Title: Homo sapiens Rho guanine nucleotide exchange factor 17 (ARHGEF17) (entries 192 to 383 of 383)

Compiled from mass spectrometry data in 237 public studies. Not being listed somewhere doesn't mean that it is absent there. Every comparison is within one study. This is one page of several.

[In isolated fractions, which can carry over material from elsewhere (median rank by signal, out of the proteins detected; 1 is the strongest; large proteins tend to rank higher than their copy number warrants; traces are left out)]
- U2OS cells, mitochondrial membranes; no. 970 of 3600 (1 study)
- fibroblasts, organelles (Homo sapiens with Murine respirovirus); no. 1500 of 6700 (1 study)
- fibroblasts, organelles; no. 1900 of 6700 (1 study)

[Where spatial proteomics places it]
- nucleus; U2OS cells, CFBE41o- cells

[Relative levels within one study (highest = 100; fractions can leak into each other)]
- thyroid cancer cells 100, central nervous system cancer cell lines 84, pleura cancer cell lines 81, ovary cancer cell lines 79, down to haematopoietic and lymphoid cancer cell lines 23
- T47D cells 100, MDA-MB-157 cells 92, BT-20 cells 66, SUM149PT cells 59, down to HCC1419 cells 38
- hepatic stellate cells 100, liver sinusoidal endothelial cells 39
- foreskin fibroblasts 100, embryoid bodies 28, induced pluripotent stem cells 18
- foreskin fibroblasts 100, embryoid bodies 59, embryonic stem cells 48
- foreskin fibroblasts 100, embryoid bodies 55, embryonic stem cells 35
- SUP-B15 cells 100, ALL-PO cells 93, HAL-01 cells 92, CCRF-SB cells 91, down to CCRF-CEM cells 24
- iPSC-derived endothelial cells 100, HUVEC 34
- U2OS cells 100, RPE1 cells 81, HCT116 cells 30, HEK293T cells 14
- NCI-H1975 cells 100, SK-MEL-147 cells 97, BLM cells 91, LPS141 cells 60, down to SK-MEL-2 cells 36
- U2OS cells 100, LNCaP cells 54, GAMG cells 51, MCF7 cells 9, down to HepG2 cells 3

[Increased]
- human acute myeloid leukaemia cells | TGS1 knockdown vs control shRNA | 1.8x (n=3)
- primary human brain microvascular endothelial cells expanded in culture | 100 µM paraquat (24 h) vs untreated | 3.4x (n=3)
- human Calu-3 cells | SARS-CoV-2 infection (24 h) vs mock | 1.6x (n=3)
- human CHLA-10 Ewing sarcoma cells with doxycycline-inducible EWSR1-FLI1 shRNA | doxycycline-induced EWSR1-FLI1 knockdown vs untreated | 1.7x (n=3)
- cultured human cells | STM METTL3 inhibitor vs DMSO | 1.4x (n=4)
- embryoid bodies differentiated from human hi12 iPSCs vs human hi12 induced pluripotent stem cells | embryoid bodies vs iPSCs | 1.5x (n=3)
- embryoid bodies differentiated from human HS980 embryonic stem cells vs human HS980 embryonic stem cells | embryoid body differentiation vs undifferentiated stem cells | 1.6x (n=3)
- human HCC827 lung adenocarcinoma cells | gefitinib-resistant HCC827/GR vs parental HCC827 | 2x (n=3)
- human hiPSC-derived Ngn2-induced neurons vs human hiPSCs | Ngn2-induced neurons (18 days) vs hiPSCs | 15x (n=2)
- H9 human embryonic stem cells differentiating into induced neurons by NGN2 induction | day 1 vs day 0 of neuronal differentiation | 1.6x (n=2)
- H9 human embryonic stem cells differentiating into induced neurons by NGN2 induction | day 2 vs day 0 of neuronal differentiation | 3.2x (n=2)
- H9 human embryonic stem cells differentiating into induced neurons by NGN2 induction | day 4 vs day 0 of neuronal differentiation | 6.5x (n=2)
- H9 human embryonic stem cells differentiating into induced neurons by NGN2 induction | day 6 vs day 0 of neuronal differentiation | 8.2x (n=2); this study has 3 more such comparisons
- human iPSC-derived cells carrying doxycycline-inducible NGN2, cultured feeder-free | day 7 of neuronal induction vs undifferentiated iPSCs | quantified only in Day 7 neurons (n=3)
- human iPSC-derived cells carrying doxycycline-inducible NGN2, cultured feeder-free | day 14 of neuronal induction vs undifferentiated iPSCs | quantified only in Day 14 neurons (n=3)
- decellularized extracellular matrix deposited by iPSC-derived cardiac fibroblasts | pro-fibrotic conditions (no bFGF, higher seeding density) vs control (bFGF) | 1.7x (n=3)
- human iPSC-derived cardiomyocytes | day 60 vs day 5 of maturation, wild type | 4.3x (n=3)
- human iPSC-derived cardiomyocytes | day 60 vs day 5 of maturation, cTnC D65A mutant | 3.7x (n=3)
- human induced pluripotent stem cells differentiated into keratinocytes in culture | day 17 of differentiation vs day 0 | 2.8x (n=5)
- human KOLF2.1J iPSCs differentiated into neurons in culture | day 3 of neuronal differentiation vs undifferentiated iPSCs | 5.1x (n=5)
- human KOLF2.1J iPSCs differentiated into neurons in culture | day 7 of neuronal differentiation vs undifferentiated iPSCs | 4.9x (n=5)
- human KOLF2.1J iPSCs differentiated into neurons in culture | day 10 of neuronal differentiation vs undifferentiated iPSCs | 7.8x (n=5)
- human KOLF2.1J iPSCs differentiated into neurons in culture | day 14 of neuronal differentiation vs undifferentiated iPSCs | 9.7x (n=5); this study has 2 more such comparisons
- human Ff-I01 iPSCs differentiated into hepatocyte-like cells in 2D culture | day 11 of differentiation vs day 0 iPSCs | 2x (n=3)
- human Ff-I01 iPSCs differentiated into hepatocyte-like cells in 2D culture | day 13 of differentiation vs day 0 iPSCs | 2.5x (n=3)
- human Ff-I01 iPSCs differentiated into hepatocyte-like cells in 2D culture | day 17 of differentiation vs day 0 iPSCs | 3.2x (n=2)
- human Ff-I01 iPSCs differentiated into hepatocyte-like cells in 2D culture | day 21 of differentiation vs day 0 iPSCs | 2x (n=3)
- immortalized human KM155C25 skeletal muscle satellite cells | differentiation day 2 (48 h) vs proliferating myoblasts (day -1) | 1.3x (n=3)
- immortalized human KM155C25 skeletal muscle satellite cells | differentiation day 3 (72 h) vs proliferating myoblasts (day -1) | 1.6x (n=3)
- immortalized human KM155C25 skeletal muscle satellite cells | differentiation day 4 (96 h) vs proliferating myoblasts (day -1) | 1.7x (n=3)
- human MDA-MB-231 breast cancer cells | palbociclib (7 days) vs DMSO, in serum-containing medium | 1.4x (n=2)
- human MDA-MB-231 breast cancer cells | palbociclib (7 days) vs DMSO, serum-free medium for the last 24 h | 1.4x (n=3)
- human PaTu-8902 pancreatic cancer cells | 500 nM brequinar (7 days) vs DMSO | 1.4x (n=3)
- human PaTu-8902 pancreatic cancer cells | 5 uM brequinar (7 days) vs DMSO | 1.4x (n=3)
- human ReNcell neural stem cells differentiated into neurons | day 3 vs day 0 of neuronal induction, 2D culture | 1.9x (n=2)
- human ReNcell neural stem cells differentiated into neurons | day 8 vs day 0 of neuronal induction, 2D culture | 1.5x (n=2)
- human ReNcell neural stem cells differentiated into neurons | day 18 vs day 0 of neuronal induction, 2D culture | 2x (n=2)
- human ReNcell neural stem cells differentiated into neurons | day 3 vs day 0 of neuronal induction, 3D culture | 1.4x (n=2)

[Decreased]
- adrenal gland tissue from children | adrenocortical tumour vs normal adrenal tissue | 1.9x (n=32)
- adipocytes differentiated in culture from stromal vascular fraction cells of human subcutaneous adipose tissue | rosiglitazone vs solvent control | 2x (n=7)
- human HEK293T cells | chronic heat stress 39 °C for 4 days vs 37 °C, Hsp90α knockout | 1.7x (n=3)
- human HFF-1 foreskin fibroblasts | HCMV infection (72 h) vs mock, in wild-type cells | 1.6x (n=4)
- human HFF-1 foreskin fibroblasts | HCMV infection (72 h) vs mock, in ZAP knockout cells | 1.5x (n=4)
- induced hepatocytes differentiated from human iPSCs in culture vs human induced pluripotent stem cells | induced hepatocytes vs iPSCs, both control | 6.8x (n=5)
- human induced pluripotent stem cells 201B7 vs human dermal fibroblasts HDF1388 in culture | iPSC 201B7 vs parental dermal fibroblasts | quantified only in Fibroblasts (n=3)
- human LM3 hepatocellular carcinoma cells | MALAT1 knockdown vs negative control | quantified only in control (n=3)
- human LNCaP cells grown in charcoal-stripped serum medium | 10 nM R1881 vs ethanol vehicle | quantified only in vehicle (n=3)
- lung tissue of non-small cell lung cancer patients | lung tumor vs normal tumor-adjacent tissue | 1.7x (n=25)
- human MCF7 breast cancer cells | tamoxifen-resistant (TAMR) vs parental, both serum-starved and unstimulated | 1.7x (n=3)
- human MCF7 breast cancer cells | tamoxifen-resistant (TAMR) cells with 4-hydroxytamoxifen vs parental cells in normal medium | 2x (n=3)
- in vitro differentiated human SGBS adipocytes | rosiglitazone vs DMSO (4 days) | 1.7x (n=4)
- in vitro differentiated human SGBS adipocytes | 10 µM TBBPS vs DMSO (4 days) | 1.9x (n=4)
- in vitro differentiated human SGBS adipocytes | 10 µM TCBPS vs DMSO (4 days) | 1.6x (n=4)
- in vitro differentiated human SGBS adipocytes | rosiglitazone vs DMSO (8 days) | 1.9x (n=3); this study has 2 more such comparisons
- full-thickness skin biopsies from leg wounds of healthy older adults | 2 days after wounding vs 1 day after wounding | 1.5x (n=14)
- full-thickness skin biopsies from leg wounds of healthy older adults | 7 days after wounding vs 1 day after wounding | 1.9x (n=14)
- human VCaP prostate cancer cells after 2 days in hormone-deprived medium | 1 nM R1881 for 28 h vs DMSO | 1.7x (n=3)

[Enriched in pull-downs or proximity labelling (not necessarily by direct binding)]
- streptavidin pull-downs from human HEK293T (Flp-In T-REx 293) cells with tetracycline-induced expression of the biotin ligase BirA*, grown with biotin | PSMA4-BirA* pull-down vs BirA* alone | 3.6x (n=4)
- streptavidin pull-downs of biotinylated proteins from human MRC-5/hTERT lung fibroblasts expressing TurboID fusions | IFNAR2-TurboID vs Lyn11-GFP-TurboID, no IFN-α2 | quantified only in IFNAR2 0 min (n=3)
- streptavidin pull-downs of biotinylated proteins from human MRC-5/hTERT lung fibroblasts expressing TurboID fusions | IFNAR2-TurboID vs Lyn11-GFP-TurboID, both with IFN-α2 for 60 min | quantified only in IFNAR2 60 min (n=3)
- streptavidin pull-downs of biotinylated proteins from human MRC-5/hTERT lung fibroblasts expressing TurboID fusions | TYK2-TurboID vs TurboID-GFP-NES, no IFN-α2 | 2.5x (n=3)

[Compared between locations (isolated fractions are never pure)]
- Homo sapiens A549 cells | late vs early endosomes, infected without amphotericin B | 2.3x lower (n=3)
- Homo sapiens | fibroblasts vs iPSCs | 5.4x higher (n=3)
- Homo sapiens | foreskin fibroblasts vs H9 embryonic stem cells | 2x higher (n=3)
- Homo sapiens | foreskin fibroblasts vs HS980 embryonic stem cells | 2.9x higher (n=3)
- Homo sapiens | hepatic stellate cells vs hepatocytes | quantified only in Stellate cells (n=3)
- Homo sapiens | whole adipose tissue vs stromal vascular fraction | 1.5x higher (n=7)

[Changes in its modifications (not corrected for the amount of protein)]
- S1002 phosphorylation (Q96PE2): human cardiac myocytes (HCM) in culture | 10% serum (10 min) vs untreated | 3.2x lower (n=4)
- S1002 phosphorylation (Q96PE2): human ML-1 cells | 10% serum (10 min) vs untreated | 1.8x lower (n=4)
- S1330 phosphorylation (Q96PE2): human HepG2 cells | 10% serum (10 min) vs untreated | 86x lower (n=4)
- S142 phosphorylation (Q96PE2): human A549 cells | HBSS starvation (1 h) vs fed DMEM | 2.1x higher (n=6)
- S142 phosphorylation (Q96PE2): human DLD-1 cells | 10% serum (10 min) vs untreated | 2x higher (n=4)
- S142 phosphorylation (Q96PE2): human HaCaT cells | 10% serum (10 min) vs untreated | 2x higher (n=4)
- S142 phosphorylation (Q96PE2): human hepatocellular carcinoma cells, phosphopeptide-enriched | glucagon vs vehicle | 4.6x higher (n=4)
- S142 phosphorylation (Q96PE2): human ML-1 cells | 10% serum (10 min) vs untreated | 1.5x higher (n=4)
- S142 phosphorylation (Q96PE2): human RPE1 epithelial cells | DYRK1B-SFB overexpression (doxycycline, 36 h) vs DYRK1B control line | 2.2x higher (n=2)
- S142 and/or S145 phosphorylation (Q96PE2): differentiated human SGBS adipocytes at day 12 vs human SGBS preadipocytes | differentiated adipocytes (solvent) vs preadipocytes | 1.9x lower (n=4)
- S1663 phosphorylation (Q96PE2): human cardiac myocytes (HCM) in culture | 10% serum (10 min) vs untreated | 2.1x higher (n=4)
- S326 phosphorylation (Q96PE2): human cardiac myocytes (HCM) in culture | 10% serum (10 min) vs untreated | 4.6x lower (n=4)
- S346 phosphorylation (Q96PE2): differentiated human SGBS adipocytes at day 12 | 2 µM rosiglitazone vs solvent control | 3.6x higher (n=4)
- S348 phosphorylation (Q96PE2): human cardiac myocytes (HCM) in culture | 10% serum (10 min) vs untreated | 1.5x lower (n=4)
- S383 phosphorylation (Q96PE2): human cardiac myocytes (HCM) in culture | 10% serum (10 min) vs untreated | 1.9x lower (n=4)
- S383 phosphorylation (Q96PE2): human DLD-1 cells | 10% serum (10 min) vs untreated | 2.4x lower (n=4)
- S383 phosphorylation (Q96PE2): human NCI-H358 lung cancer cells | MRTX1257 (24 h) vs DMSO | 1.3x higher (n=4)
- S383 phosphorylation (Q96PE2): human HaCaT cells | 10% serum (10 min) vs untreated | 2.2x lower (n=4)
- S387 phosphorylation (Q96PE2): human DLD-1 cells | 10% serum (10 min) vs untreated | 8.7x lower (n=4)
- S395 phosphorylation (Q96PE2): human BT-474 cells | 10% serum (10 min) vs untreated | 1.8x higher (n=4)
- S395 phosphorylation (Q96PE2): human OVCAR5 ovarian cancer cells | cisplatin for 24 h vs untreated, V5 control cells | 2.8x lower (n=4)
- S395 phosphorylation (Q96PE2): differentiated human SGBS adipocytes at day 12 | 2 µM rosiglitazone vs solvent control | 2.3x lower (n=4)
- S395 phosphorylation (Q96PE2): differentiated human SGBS adipocytes at day 12 vs human SGBS preadipocytes | differentiated adipocytes (solvent) vs preadipocytes | 1.6x higher (n=4)
- S420 phosphorylation (Q96PE2): human 59M ovarian cancer cells | CT45 siRNA vs control siRNA, untreated | 1.6x lower (n=4)
- S420 phosphorylation (Q96PE2): washed blood platelets from healthy adult volunteers | CRP-XL (10 µg/ml, 5 min) vs resting | 1.9x higher (n=5)
- S420 phosphorylation (Q96PE2): human HCT116 cells | Salmonella infection (30 min) vs uninfected | 1.6x higher (n=3)
- S420 phosphorylation (Q96PE2): human HCT116 cells | Salmonella infection (2 h) vs uninfected | 1.6x higher (n=3)
- S420 phosphorylation (Q96PE2): human MIA PaCa-2 pancreatic cancer cells | MRTX1257 (24 h) vs DMSO | 1.3x higher (n=4)
- S420 phosphorylation (Q96PE2): human OVCAR5 ovarian cancer cells | cisplatin for 24 h vs untreated, V5 control cells | 1.8x lower (n=4)
- S420 phosphorylation (Q96PE2): human OVCAR5 ovarian cancer cells | cisplatin for 24 h vs untreated, V5-CT45 cells | 2.5x lower (n=4)
- S420 phosphorylation (Q96PE2): differentiated human SGBS adipocytes at day 12 | 2 µM rosiglitazone vs solvent control | 2.5x higher (n=4)
- S420 phosphorylation (Q96PE2): differentiated human SGBS adipocytes at day 12 vs human SGBS preadipocytes | differentiated adipocytes (solvent) vs preadipocytes | 2.7x lower (n=4)
- S420 phosphorylation (Q96PE2): human pluripotent stem cells differentiating into cerebral organoids | 4 days vs 0 min of differentiation | 2.9x higher (n=4)
- S420 phosphorylation (Q96PE2): human pluripotent stem cells differentiating into cerebral organoids | 8 days vs 0 min of differentiation | 5.3x higher (n=4)
- S461 phosphorylation (Q96PE2): human HepG2 cells | 10% serum (10 min) vs untreated | 35x higher (n=4)
- S461 and/or S463 phosphorylation (Q96PE2): differentiated human SGBS adipocytes at day 12 | 2 µM rosiglitazone vs solvent control | 1.9x lower (n=4)
- S461 and/or S463 phosphorylation (Q96PE2): differentiated human SGBS adipocytes at day 12 vs human SGBS preadipocytes | differentiated adipocytes (solvent) vs preadipocytes | 1.6x higher (n=4)
- S463 phosphorylation (Q96PE2): human cardiac myocytes (HCM) in culture | 10% serum (10 min) vs untreated | 50x higher (n=4)
- S463 phosphorylation (Q96PE2): human OVCAR5 ovarian cancer cells | cisplatin for 24 h vs untreated, V5-CT45 cells | 1.7x lower (n=4)
- S499 phosphorylation (Q96PE2): human cardiac myocytes (HCM) in culture | 10% serum (10 min) vs untreated | 11x higher (n=4)
- S507 phosphorylation (Q96PE2): human cardiac myocytes (HCM) in culture | 10% serum (10 min) vs untreated | 1.7x lower (n=4)
- S507 phosphorylation (Q96PE2): human DLD-1 cells | 10% serum (10 min) vs untreated | 1.5x lower (n=4)
- S507 phosphorylation (Q96PE2): human NCI-H358 lung cancer cells | MRTX1257 (24 h) vs DMSO | 1.4x higher (n=4)
- S507 phosphorylation (Q96PE2): human HaCaT cells | 10% serum (10 min) vs untreated | 1.8x lower (n=4)
- S507 phosphorylation (Q96PE2): human U251 glioblastoma cells | 10 µM L41 (72 h) vs untreated | 2.1x lower (n=4)
- S507 phosphorylation (Q96PE2): human U251 glioblastoma cells | 10 µM ALGERNON (72 h) vs untreated | 1.9x lower (n=4)
- S507 and/or S527 phosphorylation (Q96PE2): human retinal pigment epithelial cells | USP7 inhibitor (2 h) vs untreated | 1.4x higher (n=3)
- S507 and/or S527 phosphorylation (Q96PE2): human retinal pigment epithelial cells | USP7 inhibitor (4 h) vs untreated | 1.8x higher (n=2)
- S507 and/or S527 phosphorylation (Q96PE2): human retinal pigment epithelial cells | okadaic acid vs untreated | 1.5x higher (n=3)
- S527 phosphorylation (Q96PE2): human cardiac myocytes (HCM) in culture | 10% serum (10 min) vs untreated | 1.9x higher (n=4)
- S527 phosphorylation (Q96PE2): human ML-1 cells | 10% serum (10 min) vs untreated | 2x higher (n=4)
- S527 phosphorylation (Q96PE2): differentiated human SGBS adipocytes at day 12 | 2 µM rosiglitazone vs solvent control | 2.2x lower (n=4)
- S527 phosphorylation (Q96PE2): differentiated human SGBS adipocytes at day 12 vs human SGBS preadipocytes | differentiated adipocytes (solvent) vs preadipocytes | 3.6x higher (n=4)
- S527 phosphorylation (Q96PE2): human U251 glioblastoma cells | 10 µM L41 (72 h) vs untreated | 2.1x lower (n=4)
- S527 phosphorylation (Q96PE2): human U251 glioblastoma cells | 10 µM ALGERNON (72 h) vs untreated | 2x lower (n=4)
- S546 phosphorylation (Q96PE2): human 59M ovarian cancer cells | CT45 siRNA vs control siRNA, untreated | 1.9x lower (n=4)
- S546 phosphorylation (Q96PE2): human NCI-H358 lung cancer cells | MRTX1257 (72 h) vs DMSO | 1.8x higher (n=4)
- S546 phosphorylation (Q96PE2): human OVCAR5 ovarian cancer cells | cisplatin for 24 h vs untreated, V5 control cells | 2x lower (n=4)
- S546 phosphorylation (Q96PE2): human OVCAR5 ovarian cancer cells | cisplatin for 24 h vs untreated, V5-CT45 cells | 1.7x lower (n=4)
- S546 phosphorylation (Q96PE2): differentiated human SGBS adipocytes at day 12 vs human SGBS preadipocytes | differentiated adipocytes (solvent) vs preadipocytes | 4.4x lower (n=4)
- S619 phosphorylation (Q96PE2): human DLD-1 cells | 10% serum (10 min) vs untreated | 2.8x higher (n=4)
- S735 phosphorylation (Q96PE2): human cardiac myocytes (HCM) in culture | 10% serum (10 min) vs untreated | 1.5x higher (n=4)
- S735 phosphorylation (Q96PE2): human NCI-H358 lung cancer cells | MRTX1257 (72 h) vs DMSO | 1.8x higher (n=4)
- S735 phosphorylation (Q96PE2): human foreskin fibroblast HFF-1 cells | monkeypox virus infection (24 h) vs mock | 1.9x lower (n=5)
- S735 phosphorylation (Q96PE2): human OVCAR5 ovarian cancer cells | cisplatin for 24 h vs untreated, V5-CT45 cells | 1.8x lower (n=4)
- S735 phosphorylation (Q96PE2): human retinal pigment epithelial cells | okadaic acid vs untreated | 1.7x lower (n=3)
- S735 phosphorylation (Q96PE2): differentiated human SGBS adipocytes at day 12 | 2 µM rosiglitazone vs solvent control | 2x lower (n=4)
- S735 phosphorylation (Q96PE2): human SW837 colorectal cancer cells | MRTX1257 (24 h) vs DMSO | 1.4x higher (n=4)
- S735 phosphorylation (Q96PE2): human SW837 colorectal cancer cells | MRTX1257 (72 h) vs DMSO | 1.5x higher (n=4)
- S735 phosphorylation (Q96PE2): human U251 glioblastoma cells | 10 µM ALGERNON (72 h) vs untreated | 2.5x lower (n=4)
- S764 phosphorylation (Q96PE2): human retinal pigment epithelial cells | USP7 inhibitor (4 h) vs untreated | 1.6x higher (n=2)
- S764 phosphorylation (Q96PE2): human RPE-1 retinal pigment epithelial cells | DYRK1A(WT)-SFB overexpression vs parental | 1.6x higher (n=4)
- S764 phosphorylation (Q96PE2): human RPE-1 retinal pigment epithelial cells | kinase-dead DYRK1A(K188R)-SFB vs wild-type DYRK1A-SFB overexpression | 1.9x lower (n=4)
- S764 phosphorylation (Q96PE2): human WM239a melanoma cells stably expressing BRAF V600E | trametinib (1 µM, 2 h) vs DMSO | 2x lower (n=4)
- S79 phosphorylation (Q96PE2): human OVCAR5 ovarian cancer cells | cisplatin for 24 h vs untreated, V5-CT45 cells | 1.7x lower (n=4)
- S79 phosphorylation (Q96PE2): human retinal pigment epithelial cells | USP7 inhibitor (2 h) vs untreated | 1.5x higher (n=3)
- S79 phosphorylation (Q96PE2): human retinal pigment epithelial cells | USP7 inhibitor (4 h) vs untreated | 1.8x higher (n=2)
- S79 phosphorylation (Q96PE2): human RPE1 epithelial cells | DYRK1B-SFB overexpression (doxycycline, 36 h) vs DYRK1B control line | 2x higher (n=2)
- S79 phosphorylation (Q96PE2): differentiated human SGBS adipocytes at day 12 vs human SGBS preadipocytes | differentiated adipocytes (solvent) vs preadipocytes | quantified only in preadipocytes (n=4)
- S79 phosphorylation (Q96PE2): human pluripotent stem cells differentiating into cerebral organoids | 1 day vs 0 min of differentiation | 1.4x higher (n=4)
- S79 phosphorylation (Q96PE2): human pluripotent stem cells differentiating into cerebral organoids | 4 days vs 0 min of differentiation | 2.6x higher (n=4)
- S79 phosphorylation (Q96PE2): human pluripotent stem cells differentiating into cerebral organoids | 8 days vs 0 min of differentiation | 4.3x higher (n=4)
- S829 phosphorylation (Q96PE2): human NCI-H358 lung cancer cells | MRTX1257 (24 h) vs DMSO | 1.6x higher (n=4)
- S914 phosphorylation (Q96PE2): human cardiac myocytes (HCM) in culture | 10% serum (10 min) vs untreated | 3.9x lower (n=4)
- S914 phosphorylation (Q96PE2): human DLD-1 cells | 10% serum (10 min) vs untreated | 3.4x lower (n=4)
- S914 phosphorylation (Q96PE2): human NCI-H358 lung cancer cells | MRTX1257 (24 h) vs DMSO | 1.5x higher (n=4)
- S914 phosphorylation (Q96PE2): human NCI-H358 lung cancer cells | MRTX1257 (72 h) vs DMSO | 1.9x higher (n=4)
- S914 phosphorylation (Q96PE2): human HaCaT cells | 10% serum (10 min) vs untreated | 7.1x lower (n=4)
- S914 phosphorylation (Q96PE2): human HCT116 cells | Salmonella infection (30 min) vs uninfected | 6.3x lower (n=3)
- S914 phosphorylation (Q96PE2): human HCT116 cells | Salmonella infection for 2 h vs 30 min | 3.2x higher (n=3)
- S914 phosphorylation (Q96PE2): human HEK293 cells | 14H SGK inhibitor vs DMSO, both with IGF1 | 3.6x lower (n=3)
- S914 phosphorylation (Q96PE2): human MIA PaCa-2 cells | 10% serum (10 min) vs untreated | 2.4x lower (n=4)
- S914 phosphorylation (Q96PE2): human ML-1 cells | 10% serum (10 min) vs untreated | 3.4x lower (n=4)
- S929 phosphorylation (Q96PE2): human NCI-H358 lung cancer cells | MRTX1257 (24 h) vs DMSO | 2.3x higher (n=4)
- S929 phosphorylation (Q96PE2): human NCI-H358 lung cancer cells | MRTX1257 (72 h) vs DMSO | 3.4x higher (n=4)
- S930 phosphorylation (Q96PE2): human NCI-H358 lung cancer cells | MRTX1257 (24 h) vs DMSO | 1.9x higher (n=4)
- S930 phosphorylation (Q96PE2): human NCI-H358 lung cancer cells | MRTX1257 (72 h) vs DMSO | 3.7x higher (n=4)
- S946 phosphorylation (Q96PE2): human pluripotent stem cells differentiating into cerebral organoids | 4 days vs 0 min of differentiation | 2.7x higher (n=4)
- S946 phosphorylation (Q96PE2): human pluripotent stem cells differentiating into cerebral organoids | 8 days vs 0 min of differentiation | 3x higher (n=4)
- T170 phosphorylation (Q96PE2): human RPE-1 retinal pigment epithelial cells | DYRK1A(WT)-SFB overexpression vs parental | 2.4x higher (n=4)
- T170 phosphorylation (Q96PE2): human RPE-1 retinal pigment epithelial cells | kinase-dead DYRK1A(K188R)-SFB vs wild-type DYRK1A-SFB overexpression | 2.6x lower (n=4)
- T1991 phosphorylation (Q96PE2): human cardiac myocytes (HCM) in culture | 10% serum (10 min) vs untreated | 1.8x lower (n=4)
- T1991 phosphorylation (Q96PE2): differentiated human SGBS adipocytes at day 12 | 2 µM rosiglitazone vs solvent control | 2.9x lower (n=4)
- T1991 phosphorylation (Q96PE2): differentiated human SGBS adipocytes at day 12 vs human SGBS preadipocytes | differentiated adipocytes (solvent) vs preadipocytes | 2x higher (n=4)
- T35 phosphorylation (Q96PE2): human BT-474 cells | 10% serum (10 min) vs untreated | 1.6x lower (n=4)
- T471 phosphorylation (Q96PE2): differentiated human SGBS adipocytes at day 12 | 2 µM rosiglitazone vs solvent control | 2x lower (n=4)
- T471 phosphorylation (Q96PE2): differentiated human SGBS adipocytes at day 12 vs human SGBS preadipocytes | differentiated adipocytes (solvent) vs preadipocytes | 2.4x higher (n=4)
- T574 phosphorylation (Q96PE2): differentiated human SGBS adipocytes at day 12 vs human SGBS preadipocytes | differentiated adipocytes (solvent) vs preadipocytes | 1.8x higher (n=4)
- T809 phosphorylation (Q96PE2): human cardiac myocytes (HCM) in culture | 10% serum (10 min) vs untreated | 3.2x lower (n=4)
- Y393 phosphorylation (Q96PE2): human DLD-1 cells | 10% serum (10 min) vs untreated | 24x lower (n=4)